## Wars2 Tryptophan--tRNA ligase, mitochondrial, Mus musculus

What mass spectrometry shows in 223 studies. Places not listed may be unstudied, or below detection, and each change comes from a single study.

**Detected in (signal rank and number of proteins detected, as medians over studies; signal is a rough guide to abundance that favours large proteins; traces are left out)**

- adipose tissue  no. 1500 of 6500 (1 study)
- colon epithelium (Mus musculus with Citrobacter rodentium)  no. 1600 of 6300 (1 study)
- NIH-3T3 cells  no. 1800 of 6200 (2 studies, 1300 to 2300)
- mIMCD3 cells  no. 2000 of 5400 (1 study)
- Hepa 1-6 cells  no. 2400 of 7800 (1 study)
- colon epithelial cells  no. 2300 of 6800 (3 studies, 2000 to 5000)
- small intestine epithelium  no. 1900 of 4900 (1 study)
- kidney tubules  no. 2300 of 6100 (2 studies, 2200 to 2300)
- cardiomyocytes  no. 2200 of 5800 (2 studies, 1600 to 2800)
- KPK cells  no. 1800 of 3700 (1 study)
- KP-1 cells  no. 1800 of 3600 (1 study)
- hepatoma cells  no. 2900 of 8600 (1 study)
- intestinal epithelial cells  no. 2800 of 7300 (1 study)
- glomerulus  no. 2600 of 6200 (2 studies, 2100 to 3100)
- immortalized bone marrow-derived macrophages  no. 2700 of 6300 (1 study)
- heart left ventricle  no. 2300 of 4700 (2 studies, 2100 to 2500)
- astrocytes  no. 2700 of 6200 (1 study)
- kidney  no. 2600 of 5800 (16 studies, middle half 2400 to 3100)
- thalamus  no. 3300 of 8800 (1 study)
- heart  no. 2300 of 4300 (14 studies, middle half 1900 to 3200)
- spinal cord stem cell cultures  no. 3100 of 7700 (1 study)
- diaphragm  no. 2800 of 6100 (1 study)
- RAW264.7 cells  no. 2800 of 6200 (1 study)
- cerebellum  no. 2600 of 5500 (5 studies, 290 to 3600)
- nucleus accumbens  no. 2600 of 5400 (1 study)
- fetal liver HSPCs  no. 2200 of 3300 (1 study)
- colon  no. 3600 of 8800 (3 studies, 3300 to 5300)
- embryo head  no. 3300 of 7400 (1 study)
- cultured hippocampal neurons  no. 2600 of 4400 (1 study)
- pancreatic cancer organoids  no. 2800 of 5100 (1 study)
- hippocampus  no. 3200 of 6700 (12 studies, middle half 2600 to 4300)
- dentate gyrus  no. 2700 of 4700 (1 study)
- Y1 cells  no. 2300 of 3400 (1 study)
- prefrontal cortex  no. 2900 of 5600 (4 studies, 2700 to 3200)
- T cells  no. 2500 of 4000 (1 study)
- brown adipose tissue  no. 2700 of 4700 (7 studies, 1600 to 3200)
- fibroblasts  no. 3500 of 7900 (1 study)
- BV-2 cells  no. 3300 of 7100 (2 studies, 3100 to 3600)
- kidney medullary cells  no. 2600 of 4200 (1 study)
- immortalized macrophages  no. 2800 of 4900 (1 study)
- left ventricle  no. 2800 of 4900 (4 studies, 2400 to 3000)
- midbrain  no. 3000 of 5100 (1 study)
- cerebral cortex  no. 3500 of 7000 (5 studies, 3200 to 4500)
- right atrium  no. 3100 of 5500 (2 studies, 2700 to 3500)
- LLC cells  no. 3100 of 5500 (1 study)
- left atrium  no. 3100 of 5300 (2 studies, 2600 to 3600)
- right ventricle  no. 3000 of 4900 (3 studies, 2600 to 3200)
- hepatocytes  no. 3600 of 7100 (2 studies, 2600 to 4600)
- intestinal crypts  no. 2700 of 4100 (1 study)
- calvarial osteoblasts  no. 3000 of 4800 (1 study)
- cancer-associated fibroblasts  no. 3200 of 5500 (1 study)
- gastric epithelial cells  no. 2900 of 4400 (1 study)
- brain  no. 3600 of 6800 (14 studies, middle half 3300 to 4300)
- cortical neurons  no. 4100 of 8600 (1 study)
- Th17 cells  no. 3400 of 6000 (1 study)
- B cells  no. 3600 of 6800 (2 studies, 3600 to 3700)
- LM3 cells  no. 3400 of 5800 (1 study)
- liver  no. 3700 of 7000 (17 studies, middle half 2700 to 4300)
- E0771 cells  no. 3500 of 6000 (1 study)
- hypothalamus  no. 3800 of 7100 (2 studies, 3500 to 4100)
- pancreatic islets  no. 3800 of 7200 (4 studies, 3600 to 4300)
- striatum  no. 3600 of 6500 (4 studies, 3100 to 5100)
- Ba/F3 cells  no. 3200 of 4900 (1 study)
- cortex  no. 3700 of 6700 (1 study)
- spleen B cells  no. 3500 of 5900 (2 studies, 3400 to 3600)
- ML-1 cells  no. 3800 of 7000 (1 study)
- naive CD8+ T cells  no. 3100 of 4700 (2 studies, 2900 to 3400)
- CD8+ T cells  no. 3900 of 7100 (5 studies, 2100 to 4700)
- B16 cells  no. 3500 of 5600 (1 study)
- ovary  no. 4200 of 7900 (1 study)
- large intestine  no. 4100 of 7300 (1 study)
- embryonic fibroblasts  no. 4100 of 7300 (8 studies, middle half 4000 to 4400)
- liver sinusoidal endothelial cells  no. 3900 of 6500 (1 study)
- BMA3.1A7 cells  no. 3600 of 5500 (1 study)
- brain endothelial cells  no. 3800 of 6400 (2 studies, 3200 to 4400)
- neural retina  no. 3800 of 6200 (2 studies, 3100 to 4600)
- splenic red pulp macrophages  no. 3900 of 6400 (1 study)
- testis  no. 4500 of 8400 (3 studies, 4200 to 4800)
- MIN6 cells  no. 4500 of 8300 (1 study)
- stomach  no. 4200 of 7400 (2 studies, 4000 to 4500)
- IMG microglial cells  no. 4400 of 7700 (2 studies, 4100 to 4600)
- small cell lung cancer cells  no. 3800 of 5700 (1 study)
- lung  no. 4100 of 6600 (5 studies, 560 to 6300)
- primary neurons  no. 4900 of 9200 (1 study)
- retina  no. 4400 of 7300 (3 studies, 2100 to 4900)
- cultured microglia  no. 4300 of 7000 (1 study)
- bEnd.3 cells  no. 3800 of 5600 (1 study)
- pluripotent stem cells  no. 4400 of 7000 (1 study)
- J774A.1 cells  no. 4100 of 5900 (1 study)
- C2C12 cells  no. 4500 of 7200 (1 study)
- peritoneal macrophages  no. 4400 of 6800 (1 study)
- visceral adipose tissue  no. 5000 of 8700 (1 study)
- bone marrow-derived macrophages  no. 4800 of 7800 (1 study)
- hematopoietic progenitor cells  no. 4400 of 6600 (1 study)
- forebrain  no. 4800 of 7600 (1 study)
- subcutaneous adipose tissue  no. 5100 of 8700 (1 study)
- CD4+ T cells  no. 4700 of 7100 (3 studies, 4000 to 4800)
- microglia  no. 4800 of 7200 (4 studies, 4200 to 5300)
- small intestine  no. 4700 of 6900 (1 study)
- B16-F10 cells  no. 4900 of 7400 (1 study)
- Th2 cells  no. 4800 of 7200 (1 study)
- activated B cells  no. 5000 of 7800 (2 studies, 4700 to 5300)
- pancreatic cancer cells  no. 4800 of 7100 (1 study)
- spleen  no. 5100 of 7600 (2 studies, 4100 to 6000)
- podocytes  no. 5000 of 7400 (1 study)
- somites  no. 5300 of 7800 (1 study)
- blood progenitor cells  no. 5500 of 8300 (1 study)
- gonadal white adipocytes  no. 5300 of 7600 (1 study)
- anterior presomitic mesoderm  no. 5400 of 7800 (1 study)
- spinal cord macrophages  no. 5600 of 8400 (1 study)
- neuroblastoma tumor  no. 5600 of 8200 (2 studies, 4400 to 6900)
- kidney glomerulus  no. 5900 of 8800 (1 study)
- glomeruli  no. 6600 of 9700 (1 study)

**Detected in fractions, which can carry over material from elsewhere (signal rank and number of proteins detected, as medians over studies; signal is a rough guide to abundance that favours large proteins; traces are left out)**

- heart, mitochondria  no. 510 of 2100 (2 studies, 360 to 650)
- heart left ventricle, soluble fraction  no. 1600 of 5500 (1 study)

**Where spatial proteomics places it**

- mitochondrion  cortical neurons, primary neurons, liver, E14TG2a cells

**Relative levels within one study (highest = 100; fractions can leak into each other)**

- left ventricle 100, right ventricle 73, right atrium 49, left atrium 46
- BV-2 cells 100, cultured microglia 38, microglia 24
- kidney 100, brain 53, liver 51
- fractions of 4T1 cells: blebbisomes 100, motile vesicles 70, 2800 g pellet 23, large extracellular vesicles 12

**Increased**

- quizartinib (24 h) vs untreated, in mouse Ba/F3 cells expressing FLT3-ITD with the insertion in the tyrosine kinase domain: 1.7x (n=4)
- cold (6 °C) for 7 days vs thermoneutrality (30 °C), in crude mitochondrial fraction from brown adipose tissue of adult mice: quantified only in cold 7 d (n=3)
- CD3/CD28 activation for 24 h vs non-stimulated, empty vector, in primary CD4+ T cells from mice transduced with an empty vector: 1.5x (n=4)
- CD3/CD28 activation for 48 h vs non-stimulated, empty vector, in primary CD4+ T cells from mice transduced with an empty vector: 1.6x (n=4)
- DSS colitis day 80 vs healthy, in decellularized extracellular matrix of colon from mice: 2.1x (n=5)
- CYLD-deficient vs wild-type, day 4 of reprogramming, in mouse embryonic fibroblasts and early iPSC colonies during reprogramming with Yamanaka factors: 1.6x (n=3)
- Elp3 knockout vs control, both with 50 nM rapamycin, in mouse EPP2 pancreatic cancer cells with doxycycline-induced Cas9: 1.5x (n=5)
- Ssbp1 knockout vs control, in ultrapure mitochondria isolated from hearts of 17-week-old mice: 1.6x (n=5)
- Polrmt knockout vs control, in Percoll-purified mitochondria from hearts of mice: 1.7x (n=9)
- 4 weeks vs 1 week of age, in kidney of C57BL/6J mice: 1.9x (n=10)
- DEN-induced tumor vs saline-treated liver, in mitochondria isolated from liver of adult C3H/HeJ mice: 2x (n=8)
- liver-specific Lonp1 knockout vs wild type, in liver of mice: 3.1x (n=3)
- cold (5 °C) vs thermoneutral (30 °C), 3 weeks, in subcutaneous white adipose tissue of male C57BL/6J mice: 1.9x (n=5)

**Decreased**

- LPS + IL-4 stimulation vs naive, in primary B cells from mouse lymph nodes, activated in culture: 1.7x (n=3)
- anti-CD40 (40 h) vs naive, in B cells purified from lymph nodes of adult C57BL/6 mice: 1.5x (n=3)
- anti-IgM (40 h) vs naive, in B cells purified from lymph nodes of adult C57BL/6 mice: 2.5x (n=3)
- anti-IgM + anti-CD40 (40 h) vs naive, in B cells purified from lymph nodes of adult C57BL/6 mice: 3x (n=3)
- CD3/CD28 stimulation for 48 h vs not stimulated, Foxk1 knockout, in CD8+ T cells from wild-type mice: 1.8x (n=4)
- wild-type C. rodentium-attached cells (6 dpi) vs uninfected, in EpCAM+ colonic epithelial cells sorted from distal colon of C57BL/6 mice: 1.4x (n=3)
- Usp30 knockout vs wild type, both restimulated with anti-CD3 for 4.5 h, in in vitro activated cytotoxic T lymphocytes from mouse, maintained in IL-2: 4.1x (n=4)
- Alpk3 W1538X mutant (control AAV9) vs wild type, in hearts of adult C57BL/6J mice: 1.6x (n=5)
- Rbm20 P635L knock-in vs wild type, in NP-40 soluble fraction of left ventricles of 14-17 week old mice: 1.3x (n=6)
- Rbm20 R636Q knock-in vs wild type, in NP-40 soluble fraction of left ventricles of 14-17 week old mice: 1.4x (n=6)
- 4 weeks vs 1 week of age, in liver of C57BL/6J mice: 1.8x (n=10)

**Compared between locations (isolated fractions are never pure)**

- MoVes vs small EVs, in extracellular vesicles from mouse 4T1 breast cancer cells: quantified only in MoVes (n=3)
- MoVes vs large EVs, in extracellular vesicles from mouse 4T1 breast cancer cells: 4.8x higher (n=3)
- kidney vs brain, in Mus musculus: 1.9x higher (n=2)
- kidney vs liver, ZT4, in Mus musculus nuclear extract: 3.2x higher (n=3)
- kidney vs liver, ZT7, in Mus musculus nuclear extract: 3.2x higher (n=3)
- kidney vs liver, ZT10, in Mus musculus nuclear extract: 2.1x higher (n=3)
- left atrium vs left ventricle, in heart tissue of mice: 2x lower (n=3)
- lung vs kidney, in Mus musculus: quantified only in kidney (n=3)
- pDC vs cDC1, in Mus musculus: 3.9x higher (n=4)
- pDC vs cDC2, in Mus musculus: 2x higher (n=4)